## TG 64:1

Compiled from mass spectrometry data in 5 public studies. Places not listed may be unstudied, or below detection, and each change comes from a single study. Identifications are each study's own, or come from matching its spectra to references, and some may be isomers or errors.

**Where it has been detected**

• 22Rv1 cells (Homo sapiens) | 1 study
• HCT116 cells (Homo sapiens) | 1 study
• HEK293T cells (Homo sapiens) | 1 study
• kidney (Mus musculus) | 1 study

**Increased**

• lauric acid-rich diet vs normal chow, both with vehicle, in plasma of female mice with experimental autoimmune encephalomyelitis: 2.8-fold (n=9)
• outer layer of 3D spheroid vs 2D monolayer, in human HCT 116 colon carcinoma cells: 4.1-fold (n=4)